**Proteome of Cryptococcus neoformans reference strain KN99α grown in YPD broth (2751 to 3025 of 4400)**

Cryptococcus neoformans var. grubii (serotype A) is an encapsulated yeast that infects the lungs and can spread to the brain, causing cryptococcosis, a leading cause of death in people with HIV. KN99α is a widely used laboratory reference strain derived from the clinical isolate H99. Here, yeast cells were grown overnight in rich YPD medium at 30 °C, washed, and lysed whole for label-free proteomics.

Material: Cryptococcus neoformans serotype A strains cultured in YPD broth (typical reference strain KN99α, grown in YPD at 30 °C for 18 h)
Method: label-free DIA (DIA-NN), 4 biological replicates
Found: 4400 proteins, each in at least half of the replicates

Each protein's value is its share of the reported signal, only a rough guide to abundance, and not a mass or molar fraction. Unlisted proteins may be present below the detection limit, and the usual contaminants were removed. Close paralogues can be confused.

CNAG_00554, Inositol phosphorylsphingolipid-phospholipase C [J9VLV9]; 22 ppm
CNAG_00390, Myotubularin [J9VEQ0]; 21 ppm
CNAG_05621, Folylpolyglutamate synthase [J9W009]; 21 ppm
CNAG_03070, Compass component swd2 [J9VM01]; 21 ppm
CNAG_04583, DDT domain-containing protein [J9VT46]; 21 ppm
CNAG_05110, Small subunit ribosomal protein S13 [J9VRQ7]; 21 ppm
CNAG_06897, Uncharacterized protein [J9VIW4]; 21 ppm
CNAG_00388, 1-phosphatidylinositol-4-phosphate 5-kinase [J9VGQ3]; 21 ppm
CNAG_03376, RING-type E3 ubiquitin transferase [J9VT53]; 21 ppm
CAS1, Probable O-acetyltransferase CAS1 [Q8X226]; 21 ppm
CNAG_04538, Ubiquitin-like modifier-activating enzyme ATG7 [J9VS05]; 21 ppm
CNAG_00906, Nucleolar pre-ribosomal-associated protein 1 [J9VRH9]; 21 ppm
CNAG_06120, Cardiolipin synthase [J9W2I6]; 21 ppm
CNAG_02824, Protein arginine methyltransferase NDUFAF7 [J9VMN9]; 21 ppm
CNAG_05385, Conserved oligomeric Golgi complex subunit 6 [J9VWF8]; 21 ppm
CNAG_06182, DNA replication licensing factor MCM4 [J9W0E5]; 21 ppm
CNAG_01908, uroporphyrinogen-III synthase [J9VZL0]; 21 ppm
CNAG_02261, Late embryogenesis abundant protein LEA-2 subgroup domain-containing protein [J9VM67]; 21 ppm
CNAG_02495, Cytoplasmic protein [J9VM63]; 21 ppm
CNAG_06196, Synaptosomal-associated protein, 23kDa [J9W0F9]; 21 ppm
CNAG_01276, RecF/RecN/SMC N-terminal domain-containing protein [J9VN44]; 21 ppm
CNAG_01141, Ribosomal RNA-processing protein 40 [J9VQX9]; 21 ppm
PAN3, PAN2-PAN3 deadenylation complex subunit PAN3 [J9VXS7]; 21 ppm
CNAG_05726, ER membrane protein complex subunit 3 [J9VTW6]; 21 ppm
CNAG_04158, Protein HIR [J9VRN3]; 21 ppm
CNAG_00020, High-temperature-induced dauer-formation protein [J9VDP9]; 21 ppm
CNAG_00101, Inositolphosphorylceramide synthase subunit Kei1-domain-containing protein [J9VDX4]; 21 ppm
CNAG_03815, Uncharacterized protein [J9VIS6]; 21 ppm
CNAG_06142, DNA polymerase alpha subunit B [J9VVT6]; 21 ppm
CNAG_03792, tRNA adenylyltransferase [J9VL15]; 21 ppm
CNAG_01979, Transcription initiation factor TFIID subunit 10 [J9VV85]; 21 ppm
CNAG_04062, Ribosome biogenesis protein ENP2 [J9VGP6]; 21 ppm
CNAG_04128, GTPase inhibitor [J9VW59]; 21 ppm
CNAG_03038, CTLH domain-containing protein [J9VJQ0]; 21 ppm
CNAG_02975, Glycosyltransferase family 32 protein [J9VH30]; 21 ppm
CNAG_00122, alpha-amylase [J9VDZ5]; 21 ppm
CNAG_04809, COP9 signalosome complex subunit 5 [J9VSK2]; 21 ppm
CNAG_04407, Dynein intermediate chain, cytosolic [J9VS98]; 21 ppm
CNAG_07744, 1-phosphatidylinositol 4-kinase [J9VYF4]; 21 ppm
CNAG_06691, Tuftelin-interacting protein 11 [J9VP12]; 21 ppm
CNAG_05055, DNA/RNA-binding protein KIN17 [J9VNX8]; 21 ppm
CNAG_01498, Arylsulfatase [J9VYH6]; 21 ppm
CNAG_00663, Chitin-binding type-3 domain-containing protein [J9VEM3]; 21 ppm
CNAG_05838, GTPase activating protein [J9VNV3]; 21 ppm
CNAG_02318, VWFA domain-containing protein [J9VSD4]; 21 ppm
CNAG_06060, DUF221-domain-containing protein [J9W011]; 21 ppm
CNAG_04822, deoxyhypusine synthase [J9VT38]; 20 ppm
CNAG_00633, Nucleolar 27S pre-rRNA processing Urb2/Npa2 C-terminal domain-containing protein [J9VHA5]; 20 ppm
CNAG_00312, Protein transport protein BOS1 [J9VGJ4]; 20 ppm
CNAG_04642, Tetraspanin Tsp2 [J9VTI8]; 20 ppm
CNAG_00669, Ribosome assembly protein 3 [J9VFC7]; 20 ppm
CNAG_07548, Cytoplasmic protein [J9VIN5]; 20 ppm
CNAG_03156, Inositol phospholipid biosynthesis protein Scs3 [J9VPL2]; 20 ppm
CNAG_07375, Guanyl-nucleotide exchange factor [J9VEJ2]; 20 ppm
CNAG_06617, Metallo-dependent phosphatase [J9VN80]; 20 ppm
CNAG_01764, Cytoplasmic protein [J9VUP9]; 20 ppm
CNAG_04395, Protein BFR2 [J9VUN1]; 20 ppm
CNAG_00838, YCII-related domain-containing protein [J9VK52]; 20 ppm
CNAG_01880, Fork-head domain-containing protein [J9VXE4]; 20 ppm
CNAG_06495, RNA exonuclease 1 [J9VZ40]; 20 ppm
CNAG_06714, Endoplasmic reticulum vesicle protein 25 [J9VN18]; 20 ppm
CNAG_06367, U3 small nucleolar RNA-associated protein 3 [J9W350]; 20 ppm
ADK2, adenylate kinase [J9VL91]; 20 ppm
CNAG_00060, Chaperone regulator [J9VDT5]; 20 ppm
CNAG_04335, 1-phosphatidylinositol 4-kinase [J9VUI0]; 20 ppm
CNAG_03791, CAMKK/ELM protein kinase [J9VGM5]; 20 ppm
CNAG_05080, Calcofluor white hypersensitive protein [J9VP04]; 20 ppm
CNAG_00472, Uncharacterized protein [J9VJ28]; 20 ppm
CNAG_00426, UBA/TS-N domain-containing protein [J9VIY9]; 20 ppm
CNAG_06165, Sterility protein Ste20 [J9VVD0]; 20 ppm
CNAG_02307, L-serine ammonia-lyase [J9VUY9]; 20 ppm
CNAG_04234, Uncharacterized protein [J9VUA0]; 20 ppm
CNAG_07420, Transcription initiation factor TFIID subunit 8 [J9VSP8]; 20 ppm
CNAG_06376, E3 ubiquitin-protein ligase PEP5 [J9W0X0]; 20 ppm
CNAG_00508, Vacuolar protein sorting-associated protein vps17 [J9VJ63]; 20 ppm
CNAG_06360, Alcohol dehydrogenase [J9VWG5]; 20 ppm
CNAG_00775, U3 small nucleolar RNA-associated protein 15 [J9VHR4]; 20 ppm
CNAG_05228, U3 small nucleolar ribonucleoprotein LCP5 [J9VJU0]; 20 ppm
CNAG_04494, U1 small nuclear ribonucleoprotein C [J9VSG7]; 20 ppm
CNAG_04895, Nuclear protein [J9VV79]; 20 ppm
CNAG_04203, Uncharacterized protein [J9VYZ8]; 20 ppm
CNAG_06415, Cu2-exporting ATPase [J9VWM0]; 20 ppm
CNAG_06750, Endoplasmic reticulum junction formation protein lunapark [J9VMY6]; 20 ppm
CNAG_00364, N(6)-L-threonylcarbamoyladenine synthase [J9VIU8]; 20 ppm
PTP2, Protein-tyrosine-phosphatase [H6VMG0]; 20 ppm
CNAG_02590, 3-hydroxyisobutyrate dehydrogenase [J9VI38]; 20 ppm
CNAG_01616, DUF726-domain-containing protein [J9VWN2]; 20 ppm
CNAG_04868, Diphthine--ammonia ligase [J9VSW1]; 20 ppm
CNAG_05906, Uncharacterized protein [J9VS34]; 20 ppm
CNAG_04205, Bromodomain-containing protein 8 [J9VR73]; 20 ppm
CNAG_02792, Mitochondrial chaperone BCS1 [J9VQE8]; 20 ppm
CNAG_02075, Uncharacterized protein [J9VSZ9]; 20 ppm
CNAG_04122, Galactose dehydrogenase [J9VW53]; 20 ppm
CNAG_01184, Uncharacterized protein [J9VQU3]; 20 ppm
CNAG_05223, RNA-polymerase II-associated protein 3-like C-terminal domain-containing protein [J9VJT5]; 20 ppm
CNAG_03767, Structural maintenance of chromosomes protein [J9VGJ9]; 20 ppm
CNAG_06678, Enzyme activator [J9VNZ9]; 20 ppm
CNAG_05527, Senataxin [J9VXI0]; 20 ppm
CNAG_05243, Xylulose kinase [J9VJV0]; 20 ppm
CNAG_05063, MAP kinase kinase kinase [J9VIP8]; 20 ppm
CNAG_03379, N-acetyltransferase 5 [J9VVF9]; 20 ppm
CNAG_03836, Uncharacterized protein [J9VG35]; 19 ppm
CNAG_02313, VPS37 C-terminal domain-containing protein [J9VSD7]; 19 ppm
CNAG_02741, mitochondrial intermediate peptidase [J9VMZ6]; 19 ppm
CNAG_03236, AMME syndrome candidate protein [J9VPS9]; 19 ppm
CNAG_02788, BZIP domain-containing protein [J9VMV9]; 19 ppm
CNAG_02712, non-specific serine/threonine protein kinase [J9VHS8]; 19 ppm
CNAG_04768, Zn(2)-C6 fungal-type domain-containing protein [J9VXX0]; 19 ppm
CNAG_04571, rRNA adenine N(6)-methyltransferase [J9VW52]; 19 ppm
CNAG_00862, Rhodanese domain-containing protein [J9VPB4]; 19 ppm
CNAG_02424, Uncharacterized protein [J9VUP5]; 19 ppm
URE2, Urease accessory protein 2 [J9VL63]; 19 ppm
CNAG_04281, Uncharacterized protein [J9VRD5]; 19 ppm
CNAG_00832, D-lactate dehydrogenase [J9VFV7]; 19 ppm
CNAG_00854, C-8 sterol isomerase [J9VMS8]; 19 ppm
CNAG_01821, Uncharacterized protein [J9VU98]; 19 ppm
CNAG_00973, N-acetyltransferase domain-containing protein [J9VRC8]; 19 ppm
CNAG_00991, Flap endonuclease 1 [J9VNZ1]; 19 ppm
YAF9, Protein AF-9 homolog [J9VUC6]; 19 ppm
CNAG_01012, Uncharacterized protein [J9VTT5]; 19 ppm
CNAG_05840, MIP18 family-like domain-containing protein [J9VU70]; 19 ppm
CNAG_02341, Cyclin binding protein [J9VMM3]; 19 ppm
CNAG_06632, Atypical/ABC1 protein kinase [J9VN92]; 19 ppm
CNAG_03390, AAA family ATPase [J9VQ63]; 19 ppm
CNAG_04170, DNA damage-binding protein CMR1 [J9VYX0]; 19 ppm
CNAG_05936, DNA-directed RNA polymerase subunit [J9VX09]; 19 ppm
CNAG_01905, non-specific serine/threonine protein kinase [J9VXG4]; 19 ppm
CNAG_04159, RBR-type E3 ubiquitin transferase [J9VWC9]; 19 ppm
CNAG_02906, E2 ubiquitin-conjugating enzyme [J9VQ05]; 19 ppm
CNAG_03660, Putative lipoate-protein ligase A [J9VN85]; 19 ppm
CNAG_00342, SUZ domain-containing protein [J9VGL6]; 19 ppm
CNAG_05566, SWR1-complex protein 5 [J9VXL2]; 19 ppm
CNAG_07822, FAD synthase [J9VM56]; 19 ppm
CNAG_02782, Cytoplasmic protein [J9VQF7]; 19 ppm
CNAG_02702, Chloride channel protein [J9VIH3]; 19 ppm
CNAG_00558, Fork-head domain-containing protein [J9VJB0]; 19 ppm
CNAG_05703, Rho GTPase activator [J9VRK0]; 19 ppm
CNAG_02730, Sorting nexin-41 [J9VN05]; 19 ppm
CNAG_06627, Pre-mRNA-processing factor 40 [J9VN88]; 19 ppm
CNAG_03849, Nuclear protein [J9VNS6]; 19 ppm
CNAG_02102, DUF7330 domain-containing protein [J9VMK5]; 19 ppm
CNAG_02260, Protein FAM50 [J9VMU2]; 19 ppm
CNAG_06378, Transmembrane protein [J9VYU2]; 19 ppm
CNAG_05610, Trafficking protein particle complex subunit [J9W1Z7]; 19 ppm
CNAG_00757, Ubiquitin carboxyl-terminal hydrolase 8 [J9VEZ9]; 19 ppm
CNAG_04902, SEL1 protein [J9VSR7]; 19 ppm
CNAG_00691, MARVEL domain-containing protein [J9VMA4]; 18 ppm
CNAG_06273, Ribosome biogenesis regulatory protein [J9VVM5]; 18 ppm
CNAG_03610, mRNA-capping enzyme subunit alpha [J9VKH3]; 18 ppm
CNAG_04805, peptidylprolyl isomerase [J9VVK2]; 18 ppm
CNAG_02990, Nuclear protein [J9VH14]; 18 ppm
CNAG_06549, mRNA-capping enzyme subunit beta [J9VT84]; 18 ppm
CNAG_05342, Transmembrane protein [J9VZ82]; 18 ppm
CNAG_00761, Coiled-coil domain-containing protein 12 [J9VHQ1]; 18 ppm
CNAG_07978, Uncharacterized protein [T2BNT5]; 18 ppm
CNAG_04341, Recyclin-1 [J9VRI9]; 18 ppm
CNAG_06355, CoA-binding domain-containing protein [J9VWG1]; 18 ppm
CNAG_06064, Protein-tyrosine phosphatase [J9VVJ7]; 18 ppm
CNAG_00607, Uncharacterized protein [J9VEH4]; 18 ppm
CNAG_03917, Nuclear pore complex protein Nup85 [J9VGC3]; 18 ppm
CNAG_05571, U3 small nucleolar RNA-associated protein 20 [J9VXL6]; 18 ppm
CNAG_05808, Syntaxin 18 [J9VNS5]; 18 ppm
CNAG_07859, Peptidyl-prolyl cis-trans isomerase-like 2 [J9VT50]; 18 ppm
CNAG_01426, Vacuolar protein sorting 26 [J9VMP1]; 18 ppm
CNAG_04869, Carboxylic ester hydrolase [J9VSA9]; 18 ppm
CNAG_06024, Peroxisomal membrane protein PEX14 [J9VZZ1]; 18 ppm
CNAG_02073, DNA mismatch repair protein MLH1 [J9VQQ5]; 18 ppm
CNAG_07796, precorrin-2 dehydrogenase [J9VJ05]; 18 ppm
CNAG_02343, Uncharacterized protein [J9VQ12]; 18 ppm
CNAG_04200, C2 domain-containing protein [J9VR69]; 18 ppm
CNAG_04051, RNA helicase [J9VJG0]; 18 ppm
CNAG_03150, Solute carrier family 25 (Mitochondrial folate transporter), member 32 [J9VSL0]; 18 ppm
CNAG_01915, Ribonucleoside-diphosphate reductase subunit M2 [J9VXH1]; 18 ppm
CNAG_00634, Uncharacterized protein [J9VEJ8]; 18 ppm
CNAG_03533, JmjC domain-containing histone demethylation protein 1 [J9VR56]; 18 ppm
CNAG_04729, ATP-dependent RNA helicase [J9W0C9]; 18 ppm
CNAG_05526, Ino eighty subunit 2 [J9VWX7]; 18 ppm
CNAG_01938, non-specific serine/threonine protein kinase [J9VV48]; 18 ppm
CNAG_02259, tRNA-dihydrouridine synthase 2 [J9VSI0]; 18 ppm
CNAG_01178, Nuclear envelope-endoplasmic reticulum network protein [J9VNH7]; 18 ppm
CNAG_06763, serine--tRNA ligase [J9VFB5]; 18 ppm
CNAG_01344, Ysc84 actin-binding domain-containing protein [J9VMX4]; 18 ppm
CNAG_06641, DNA-directed RNA polymerase III subunit RPC6 [J9VRC0]; 18 ppm
CNAG_05200, pyridoxal kinase [J9VRZ7]; 18 ppm
PMC1, Calcium-transporting ATPase 2 [J9VQQ3]; 18 ppm
CNAG_03881, DUF2415 domain-containing protein [J9VJ12]; 18 ppm
CNAG_05887, Pre-mRNA-splicing factor 18 [J9VNZ5]; 18 ppm
CNAG_01022, MATH domain-containing protein [J9VTS5]; 18 ppm
CNAG_02229, Protein farnesyltransferase/geranylgeranyltransferase type-1 subunit alpha [J9VSJ6]; 18 ppm
CNAG_01910, Nuclear speckle splicing regulatory protein 1 N-terminal domain-containing protein [J9VXG8]; 18 ppm
CNAG_06616, RED-like N-terminal domain-containing protein [J9VRA0]; 18 ppm
CNAG_00408, Serine/threonine-protein phosphatase [J9VGR9]; 18 ppm
CNAG_06914, Tubulin gamma chain [J9VR27]; 18 ppm
CNAG_06798, U3 small nucleolar RNA-associated protein 18 [J9VF89]; 18 ppm
CNAG_00812, Cohesin complex subunit SA-1/2 [J9VFU2]; 18 ppm
CNAG_06728, Kinesin [J9VI54]; 18 ppm
CNAG_00635, Cytoplasmic protein [J9VF94]; 18 ppm
CNAG_03840, Pre-mRNA-splicing factor CWC26 [J9VIV1]; 18 ppm
CNAG_03357, Uncharacterized protein [J9VQ36]; 18 ppm
CNAG_02112, E2 ubiquitin-conjugating enzyme [J9VMJ6]; 18 ppm
CNAG_07534, TRAPP II complex TRAPPC10 C-terminal domain-containing protein [J9VIL7]; 18 ppm
CNAG_02490, Double-strand break repair protein [J9VRU5]; 18 ppm
CNAG_01649, Trafficking protein particle complex subunit 11 domain-containing protein [J9VYW4]; 18 ppm
CNAG_01567, DUF1688-domain-containing protein [J9VTJ0]; 18 ppm
CNAG_05940, C2H2-type domain-containing protein [J9VUG5]; 17 ppm
CNAG_02034, Transcription factor CBF/NF-Y/archaeal histone domain-containing protein [J9VVP7]; 17 ppm
CNAG_07951, WD repeat-containing protein [T2BP49]; 17 ppm
CNAG_04387, Spliceosomal protein DIB1 [J9VS80]; 17 ppm
CNAG_01217, Protein MPE1 [J9VNE1]; 17 ppm
CNAG_07957, WD repeat and SOF domain-containing protein 1 [T2BQF4]; 17 ppm
CNAG_00473, Dolichyl-diphosphooligosaccharide--protein glycosyltransferase subunit OST2 [J9VLN5]; 17 ppm
CNAG_05613, Dopey N-terminal domain-containing protein [J9VXQ1]; 17 ppm
CNAG_09002, Cytochrome b [J9W248]; 17 ppm
CNAG_06737, Probable vacuolar protein sorting-associated protein 16 homolog [J9VG33]; 17 ppm
CNAG_02498, Lethal giant larvae (Lgl)-like C-terminal domain-containing protein [J9VRT4]; 17 ppm
CNAG_06837, PH domain-containing protein [J9VSF2]; 17 ppm
CNAG_00852, Phosphatidate cytidylyltransferase [J9VFX2]; 17 ppm
CNAG_01157, Polynucleotide adenylyltransferase [J9VL70]; 17 ppm
CNAG_06760, Mesaconyl-C4 CoA hydratase [J9VMX6]; 17 ppm
CNAG_01149, Uncharacterized protein [J9VNK4]; 17 ppm
CNAG_03063, CMP/dCMP-type deaminase domain-containing protein [J9VJM5]; 17 ppm
CNAG_01188, Peroxin-19 [J9VTC7]; 17 ppm
CNAG_04875, Uncharacterized protein [J9VV97]; 17 ppm
CNAG_03445, Uncharacterized protein [J9VY78]; 17 ppm
CNAG_07326, NADH dehydrogenase [ubiquinone] 1 beta subcomplex subunit 11, mitochondrial [J9VDI1]; 17 ppm
CNAG_07334, Ferric-chelate reductase [J9VKZ2]; 17 ppm
CNAG_05829, MIF4G domain-containing protein [J9VPG7]; 17 ppm
CNAG_07903, Rho guanyl-nucleotide exchange factor [J9W2H8]; 17 ppm
CNAG_00873, Alpha 1,2-mannosyltransferase [J9VP95]; 17 ppm
CNAG_00787, Uncharacterized protein [J9VFS3]; 17 ppm
CNAG_05774, Uncharacterized protein [J9VU06]; 17 ppm
CNAG_05968, Cell division control protein 42 homolog [J9VUJ0]; 17 ppm
CNAG_04697, Zinc finger protein [J9VVU8]; 17 ppm
CNAG_02698, SGT1-domain-containing protein [J9VHT9]; 17 ppm
CNAG_01172, Right handed beta helix domain-containing protein [J9VL58]; 17 ppm
CNAG_06418, PP2Cc protein phosphatase [J9VYX4]; 17 ppm
CNAG_00619, Tubulin folding cofactor C [J9VEI3]; 17 ppm
CNAG_05657, Cytoplasmic protein [J9VXU1]; 17 ppm
CNAG_05030, Zinc finger protein 830 [J9VRF2]; 17 ppm
CNAG_02973, tRNA-intron lyase [J9VM94]; 17 ppm
CNAG_05103, Transcription initiation factor TFIIF subunit beta [J9VJG5]; 17 ppm
CNAG_02433, Sulfhydryl oxidase [J9VPT5]; 17 ppm
CNAG_01543, AP-3 complex subunit beta [J9VU00]; 17 ppm
CNAG_03466, RNA-dependent RNA polymerase [J9VTE6]; 17 ppm
CNAG_01196, Tyrosyl-DNA phosphodiesterase 1 [J9VKG1]; 17 ppm
CNAG_06195, Chromatin target of PRMT1 protein C-terminal domain-containing protein [J9VW14]; 17 ppm
CNAG_03409, Osomolarity two-component system, response regulator SKN7 [J9VQU1]; 17 ppm
CNAG_01116, Beta-ketoacyl reductase [J9VTI6]; 17 ppm
CNAG_03419, RNA helicase [J9VQV2]; 17 ppm
CNAG_06732, Autophagy-related protein 2 [J9VFE3]; 17 ppm
CNAG_04293, Vacuolar protein sorting-associated protein 41 [J9VWP5]; 17 ppm
CNAG_02866, Pantothenate kinase [J9VQ48]; 17 ppm
CNAG_00736, Exocyst complex component SEC5 [J9VHK3]; 17 ppm
CNAG_03877, AP-3 complex subunit mu [J9VG88]; 17 ppm
CNAG_07627, SMC hinge domain-containing protein [J9VMA0]; 17 ppm
CNAG_01776, 2,4-dihydroxyhept-2-ene-1,7-dioic acid aldolase [J9VUQ7]; 17 ppm
CNAG_00009, Calcium-binding protein [J9VCZ8]; 17 ppm
CNAG_00086, tRNA (guanine(26)-N(2))-dimethyltransferase [J9VDV9]; 17 ppm
CNAG_05221, Histone H2A [J9VM28]; 16 ppm
CNAG_01596, Ubiquinol-cytochrome c chaperone domain-containing protein [J9W149]; 16 ppm
CNAG_02760, GRIP domain-containing protein [J9VHP6]; 16 ppm
CNAG_03847, Uncharacterized protein [J9VGS5]; 16 ppm
CNAG_05169, L-lactate dehydrogenase (Cytochrome) [J9VPD1]; 16 ppm
PDK1, Serine/threonine-protein kinase PDK1 [J9VH94]; 16 ppm
CNAG_06205, Uncharacterized protein [J9VVG1]; 16 ppm
CNAG_00884, Exocyst complex component protein [J9VP83]; 16 ppm
MRJ1, Mitochondrial respiration co-chaperone MRJ1 [J9VP29]; 16 ppm
CNAG_04344, Galactonate dehydratase [J9VZA6]; 16 ppm
CNAG_04050, Small nuclear ribonucleoprotein Sm D3 [J9VPD3]; 16 ppm
CNAG_02180, Phosphate transporter [J9VVA0]; 16 ppm
CNAG_05149, Protoheme IX farnesyltransferase, mitochondrial [J9VPB3]; 16 ppm
MDR1, ABC multidrug transporter MDR1 [J9VF33]; 16 ppm
CNAG_04298, Nucleolar complex-associated protein 3 [J9VWP9]; 16 ppm
CNAG_01763, Cytoplasmic protein [J9VU55]; 16 ppm
CNAG_01424, Autophagy-related protein 11 [J9VKD8]; 16 ppm